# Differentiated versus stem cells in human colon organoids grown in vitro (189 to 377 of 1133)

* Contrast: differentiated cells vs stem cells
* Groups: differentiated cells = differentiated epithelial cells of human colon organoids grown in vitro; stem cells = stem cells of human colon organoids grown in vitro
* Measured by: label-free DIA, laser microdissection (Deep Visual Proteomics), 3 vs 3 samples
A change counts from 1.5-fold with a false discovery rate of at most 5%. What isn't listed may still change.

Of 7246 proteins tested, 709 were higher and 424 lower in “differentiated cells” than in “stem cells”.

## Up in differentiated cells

| symbol | protein | factor | replicates agreeing |
| --- | --- | --- | --- |
| GBA2 | Non-lysosomal glucosylceramidase | 2.6-fold | 3/3 |
| ALDH1A2 | Retinal dehydrogenase 2 | 2.6-fold | 2/2 |
| SLC67A1 | Solute carrier family 67 member A1 | 2.6-fold | 3/3 |
| DHRS9 | Dehydrogenase/reductase SDR family member 9 | 2.6-fold | 3/3 |
| FBLN1 | Fibulin-1 | 2.6-fold | 3/3 |
| HMGCS2 | Hydroxymethylglutaryl-CoA synthase, mitochondrial | 2.6-fold | 3/3 |
| ENTPD5 | Nucleoside diphosphate phosphatase ENTPD5 | 2.6-fold | 3/3 |
| ALDOC | Fructose-bisphosphate aldolase C | 2.6-fold | 3/3 |
| ASL | Argininosuccinate lyase | 2.6-fold | 3/3 |
| LGALS3 | Galectin-3 | 2.6-fold | 3/3 |
| ITGA5 | Integrin alpha-5 | 2.6-fold | 3/3 |
| CMAS | N-acylneuraminate cytidylyltransferase | 2.5-fold | 3/3 |
| LDLR | Low-density lipoprotein receptor | 2.5-fold | 3/3 |
| AHNAK | Neuroblast differentiation-associated protein AHNAK | 2.5-fold | 3/3 |
| PRR15 | Proline-rich protein 15 | 2.5-fold | 3/3 |
| UGT1A10 | UDP-glucuronosyltransferase 1A10 | 2.5-fold | 3/3 |
| AKR1D1 | Aldo-keto reductase family 1 member D1 | 2.5-fold | 3/3 |
| CDKN1A | Cyclin-dependent kinase inhibitor 1 | 2.5-fold | 3/3 |
| IMPA1 | Inositol monophosphatase 1 | 2.5-fold | 3/3 |
| GALM | Galactose mutarotase | 2.5-fold | 3/3 |
| EFNA1 | Ephrin-A1 | 2.5-fold | 3/3 |
| MYH14 | Myosin-14 | 2.4-fold | 3/3 |
| AKR1C3 | Aldo-keto reductase family 1 member C3 | 2.4-fold | 3/3 |
| CEP85 | Centrosomal protein of 85 kDa | 2.4-fold | 3/3 |
| TDP2 | Tyrosyl-DNA phosphodiesterase 2 | 2.4-fold | 3/3 |
| MYO15B | Unconventional myosin-XVB | 2.4-fold | 3/3 |
| SLC35F5 | Solute carrier family 35 member F5 | 2.4-fold | 3/3 |
| MAOA | Amine oxidase [flavin-containing] A | 2.4-fold | 3/3 |
| PTK2B | Protein-tyrosine kinase 2-beta | 2.4-fold | 3/3 |
| QSOX1 | Sulfhydryl oxidase 1 | 2.4-fold | 3/3 |
| OCLN | Occludin | 2.4-fold | 3/3 |
| MUC2 | Mucin-2 | 2.4-fold | 3/3 |
| CASP7 | Caspase-7 | 2.4-fold | 3/3 |
| GDPD3 | Lysophospholipase D GDPD3 | 2.4-fold | 3/3 |
| SULT1A1 | Sulfotransferase 1A1 | 2.4-fold | 3/3 |
| NEURL4 | Neuralized-like protein 4 | 2.4-fold | 2/2 |
| CTSL | Procathepsin L | 2.4-fold | 3/3 |
| PRXL2A | Peroxiredoxin-like 2A | 2.4-fold | 3/3 |
| SCD | Stearoyl-CoA desaturase | 2.4-fold | 3/3 |
| MAN1A1 | Mannosyl-oligosaccharide 1,2-alpha-mannosidase IA | 2.4-fold | 3/3 |
| RIN2 | Ras and Rab interactor 2 | 2.3-fold | 3/3 |
| PARP4 | Protein mono-ADP-ribosyltransferase PARP4 | 2.3-fold | 3/3 |
| LAMB3 | Laminin subunit beta-3 | 2.3-fold | 3/3 |
| DHRS11 | Dehydrogenase/reductase SDR family member 11 | 2.3-fold | 3/3 |
| AKR1C2 | Aldo-keto reductase family 1 member C2 | 2.3-fold | 3/3 |
| CDH17 | Cadherin-17 | 2.3-fold | 3/3 |
| LRRFIP2 | Leucine-rich repeat flightless-interacting protein 2 | 2.3-fold | 3/3 |
| S100A16 | Protein S100-A16 | 2.3-fold | 3/3 |
| A1CF | APOBEC1 complementation factor | 2.3-fold | 3/3 |
| CEACAM6 | Cell adhesion molecule CEACAM6 | 2.3-fold | 3/3 |
| GPA33 | Cell surface A33 antigen | 2.3-fold | 3/3 |
| CRIP1 | Cysteine-rich protein 1 | 2.3-fold | 3/3 |
| PDE8A | High affinity cAMP-specific and IBMX-insensitive 3',5'-cyclic phosphodiesterase 8A | 2.3-fold | 3/3 |
| RETSAT | All-trans-retinol 13,14-reductase | 2.3-fold | 3/3 |
| RNF39 | RING finger protein 39 | 2.3-fold | 3/3 |
| RAB27A | Ras-related protein Rab-27A | 2.3-fold | 3/3 |
| PMM1 | Phosphomannomutase 1 | 2.3-fold | 3/3 |
| MYO1D | Unconventional myosin-Id | 2.3-fold | 3/3 |
| GFPT1 | Glutamine--fructose-6-phosphate aminotransferase [isomerizing] 1 | 2.3-fold | 3/3 |
| SELENBP1 | Methanethiol oxidase | 2.3-fold | 3/3 |
| STARD5 | StAR-related lipid transfer protein 5 | 2.3-fold | 3/3 |
| CLMN | Calmin | 2.3-fold | 3/3 |
| HSPB1 | Heat shock protein beta-1 | 2.3-fold | 3/3 |
| REP15 | Rab15 effector protein | 2.3-fold | 3/3 |
| DDX60 | Probable ATP-dependent RNA helicase DDX60 | 2.3-fold | 3/3 |
| SCGB1D2 | Secretoglobin family 1D member 2 | 2.2-fold | 3/3 |
| CASP4 | Caspase-4 | 2.2-fold | 3/3 |
| ABCB1 | ATP-dependent translocase ABCB1 | 2.2-fold | 3/3 |
| CALML4 | Calmodulin-like protein 4 | 2.2-fold | 3/3 |
| SPINT1 | Kunitz-type protease inhibitor 1 | 2.2-fold | 3/3 |
| AOC1 | Diamine oxidase [copper-containing] | 2.2-fold | 3/3 |
| XDH | Xanthine dehydrogenase/oxidase | 2.2-fold | 3/3 |
| PLS1 | Plastin-1 | 2.2-fold | 3/3 |
| LSS | Lanosterol synthase | 2.2-fold | 3/3 |
| MYO7B | Unconventional myosin-VIIb | 2.2-fold | 3/3 |
| KIF16B | Kinesin-like protein KIF16B | 2.2-fold | 3/3 |
| PRR15L | Proline-rich protein 15-like protein | 2.2-fold | 3/3 |
| CLDN4 | Claudin-4 | 2.2-fold | 3/3 |
| LIMA1 | LIM domain and actin-binding protein 1 | 2.2-fold | 3/3 |
| BPIFA1 | BPI fold-containing family A member 1 | 2.2-fold | 3/3 |
| PFKP | ATP-dependent 6-phosphofructokinase, platelet type | 2.2-fold | 3/3 |
| RIOK3 | Serine/threonine-protein kinase RIO3 | 2.2-fold | 3/3 |
| GALNT3 | Polypeptide N-acetylgalactosaminyltransferase 3 | 2.2-fold | 3/3 |
| APPL2 | DCC-interacting protein 13-beta | 2.2-fold | 3/3 |
| RGS3 | Regulator of G-protein signaling 3 | 2.2-fold | 3/3 |
| GNA11 | Guanine nucleotide-binding protein subunit alpha-11 | 2.2-fold | 3/3 |
| SPAG9 | C-Jun-amino-terminal kinase-interacting protein 4 | 2.2-fold | 3/3 |
| S100A14 | Protein S100-A14 | 2.2-fold | 3/3 |
| CAPN9 | Calpain-9 | 2.2-fold | 3/3 |
| AGPAT2 | 1-acyl-sn-glycerol-3-phosphate acyltransferase beta | 2.2-fold | 3/3 |
| PYROXD1 | Pyridine nucleotide-disulfide oxidoreductase domain-containing protein 1 | 2.2-fold | 3/3 |
| HSD11B2 | 11-beta-hydroxysteroid dehydrogenase type 2 | 2.2-fold | 3/3 |
| FAM177A1 | Protein FAM177A1 | 2.2-fold | 3/3 |
| FDX1 | Adrenodoxin, mitochondrial | 2.2-fold | 3/3 |
| PNKD | Probable thioesterase PNKD | 2.2-fold | 3/3 |

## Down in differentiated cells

| gene | description | factor | replicates agreeing |
| --- | --- | --- | --- |
| GINS4 | DNA replication complex GINS protein SLD5 | 2-fold | 3/3 |
| POLA2 | DNA polymerase alpha subunit B | 2-fold | 3/3 |
| TCEAL4 | Transcription elongation factor A protein-like 4 | 2-fold | 2/2 |
| NUP210 | Nuclear pore membrane glycoprotein 210 | 2-fold | 3/3 |
| CADM4 | Cell adhesion molecule 4 | 2-fold | 3/3 |
| ASRGL1 | Isoaspartyl peptidase/L-asparaginase | 2-fold | 3/3 |
| ZFPM1 | Zinc finger protein ZFPM1 | 2-fold | 3/3 |
| DMD | Dystrophin | 2-fold | 3/3 |
| CAVIN1 | Caveolae-associated protein 1 | 2-fold | 2/2 |
| MBD3 | Methyl-CpG-binding domain protein 3 | 2-fold | 3/3 |
| UCHL1 | Ubiquitin carboxyl-terminal hydrolase isozyme L1 | 2-fold | 3/3 |
| CFTR | Cystic fibrosis transmembrane conductance regulator | 2-fold | 3/3 |
| TSC22D1 | TSC22 domain family protein 1 | 2-fold | 3/3 |
| MYEF2 | Isoform of Q9P2K5, Myelin expression factor 2 | 2-fold | 3/3 |
| ABI2 | Abl interactor 2 | 2-fold | 3/3 |
| NOLC1 | Nucleolar and coiled-body phosphoprotein 1 | 2-fold | 3/3 |
| MAGED1 | Melanoma-associated antigen D1 | 2-fold | 3/3 |
| SEMA4C | Semaphorin-4C | 2-fold | 3/3 |
| PATZ1 | POZ-, AT hook-, and zinc finger-containing protein 1 | 2-fold | 3/3 |
| FGF2 | Fibroblast growth factor 2 | 2-fold | 3/3 |
| CYP2J2 | Cytochrome P450 2J2 | 2-fold | 3/3 |
| CPVL | Probable serine carboxypeptidase CPVL | 2-fold | 3/3 |
| PARP1 | Poly [ADP-ribose] polymerase 1 | 1.9-fold | 3/3 |
| RNASEH2B | Ribonuclease H2 subunit B | 1.9-fold | 3/3 |
| SATB1 | DNA-binding protein SATB1 | 1.9-fold | 3/3 |
| CLIC6 | Chloride intracellular channel protein 6 | 1.9-fold | 3/3 |
| CHGA | Chromogranin-A | 1.9-fold | 3/3 |
| HLTF | Helicase-like transcription factor | 1.9-fold | 3/3 |
| TRIM28 | Transcription intermediary factor 1-beta | 1.9-fold | 3/3 |
| PBK | Lymphokine-activated killer T-cell-originated protein kinase | 1.9-fold | 3/3 |
| KRI1 | Protein KRI1 homolog | 1.9-fold | 3/3 |
| BRD3 | Bromodomain-containing protein 3 | 1.9-fold | 3/3 |
| GPATCH4 | G patch domain-containing protein 4 | 1.9-fold | 3/3 |
| FARP1 | FERM, ARHGEF and pleckstrin domain-containing protein 1 | 1.9-fold | 3/3 |
| CDKN2AIPNL | CDKN2AIP N-terminal-like protein | 1.9-fold | 3/3 |
| PROM1 | Prominin-1 | 1.9-fold | 3/3 |
| CHAF1B | Chromatin assembly factor 1 subunit B | 1.9-fold | 3/3 |
| PAIP2 | Polyadenylate-binding protein-interacting protein 2 | 1.9-fold | 3/3 |
| PRMT6 | Protein arginine N-methyltransferase 6 | 1.9-fold | 3/3 |
| ATM | Serine-protein kinase ATM | 1.9-fold | 3/3 |
| MED19 | Mediator of RNA polymerase II transcription subunit 19 | 1.9-fold | 3/3 |
| SLC1A4 | Neutral amino acid transporter A | 1.9-fold | 3/3 |
| CMSS1 | Protein CMSS1 | 1.9-fold | 3/3 |
| ECT2 | Protein ECT2 | 1.9-fold | 3/3 |
| RUNX1 | Runt-related transcription factor 1 | 1.9-fold | 3/3 |
| ALDH1B1 | Aldehyde dehydrogenase X, mitochondrial | 1.9-fold | 3/3 |
| RCC2 | Protein RCC2 | 1.9-fold | 3/3 |
| CCDC86 | Coiled-coil domain-containing protein 86 | 1.9-fold | 3/3 |
| TRUB1 | Pseudouridylate synthase TRUB1 | 1.9-fold | 3/3 |
| SELENON | Selenoprotein N | 1.9-fold | 2/2 |
| TCF12 | Transcription factor 12 | 1.9-fold | 3/3 |
| DACH1 | Dachshund homolog 1 | 1.9-fold | 3/3 |
| IRF2BP2 | Interferon regulatory factor 2-binding protein 2 | 1.9-fold | 3/3 |
| ISYNA1 | Inositol-3-phosphate synthase 1 | 1.9-fold | 3/3 |
| TSEN2 | tRNA-splicing endonuclease subunit Sen2 | 1.8-fold | 3/3 |
| ETV6 | Transcription factor ETV6 | 1.8-fold | 3/3 |
| PSIP1 | PC4 and SFRS1-interacting protein | 1.8-fold | 3/3 |
| CELF2 | CUGBP Elav-like family member 2 | 1.8-fold | 3/3 |
| NAT14 | Probable N-acetyltransferase 14 | 1.8-fold | 3/3 |
| DDX28 | Probable ATP-dependent RNA helicase DDX28 | 1.8-fold | 3/3 |
| TMA7 | Translation machinery-associated protein 7 | 1.8-fold | 3/3 |
| INPP5F | Phosphatidylinositide phosphatase SAC2 | 1.8-fold | 2/2 |
| DHX37 | Probable ATP-dependent RNA helicase DHX37 | 1.8-fold | 3/3 |
| BAIAP2 | BAR/IMD domain-containing adapter protein 2 | 1.8-fold | 3/3 |
| RASAL1 | RasGAP-activating-like protein 1 | 1.8-fold | 3/3 |
| SPC24 | Kinetochore protein Spc24 | 1.8-fold | 3/3 |
| AKR1B1 | Aldo-keto reductase family 1 member B1 | 1.8-fold | 3/3 |
| PTDSS1 | Phosphatidylserine synthase 1 | 1.8-fold | 3/3 |
| CSTF2T | Cleavage stimulation factor subunit 2 tau variant | 1.8-fold | 3/3 |
| SNTB1 | Beta-1-syntrophin | 1.8-fold | 3/3 |
| SPOUT1 | 28S rRNA (uridine-N(3))-methyltransferase | 1.8-fold | 3/3 |
| RIF1 | Telomere-associated protein RIF1 | 1.8-fold | 3/3 |
| KATNB1 | Katanin p80 WD40 repeat-containing subunit B1 | 1.8-fold | 3/3 |
| CIRBP | Cold-inducible RNA-binding protein | 1.8-fold | 3/3 |
| FAM168A | Protein FAM168A | 1.8-fold | 3/3 |
| BRAT1 | Integrator complex assembly factor BRAT1 | 1.8-fold | 3/3 |
| PPT1 | Palmitoyl-protein thioesterase 1 | 1.8-fold | 3/3 |
| MRGBP | MRG/MORF4L-binding protein | 1.8-fold | 3/3 |
| FANCI | Fanconi anemia group I protein | 1.8-fold | 3/3 |
| REPIN1 | DNA-binding protein REPIN1 | 1.8-fold | 3/3 |
| SDAD1 | Protein SDA1 homolog | 1.8-fold | 3/3 |
| NOP53 | Ribosome biogenesis protein NOP53 | 1.8-fold | 3/3 |
| HAT1 | Histone acetyltransferase type B catalytic subunit | 1.8-fold | 3/3 |
| SMYD3 | Histone-lysine N-methyltransferase SMYD3 | 1.8-fold | 3/3 |
| ZC3H8 | Zinc finger CCCH domain-containing protein 8 | 1.8-fold | 3/3 |
| GTF2H1 | General transcription factor IIH subunit 1 | 1.8-fold | 2/2 |
| HNRNPA0 | Heterogeneous nuclear ribonucleoprotein A0 | 1.8-fold | 3/3 |
| NPM3 | Nucleoplasmin-3 | 1.8-fold | 3/3 |
| PINX1 | PIN2/TERF1-interacting telomerase inhibitor 1 | 1.8-fold | 3/3 |
| PRIM2 | DNA primase large subunit | 1.8-fold | 3/3 |
| POLR2F | DNA-directed RNA polymerases I, II, and III subunit RPABC2 | 1.8-fold | 3/3 |
| STK32C | Serine/threonine-protein kinase 32C | 1.8-fold | 3/3 |
| SPATS2 | Spermatogenesis-associated serine-rich protein 2 | 1.8-fold | 3/3 |
| LPCAT1 | Lysophosphatidylcholine acyltransferase 1 | 1.8-fold | 3/3 |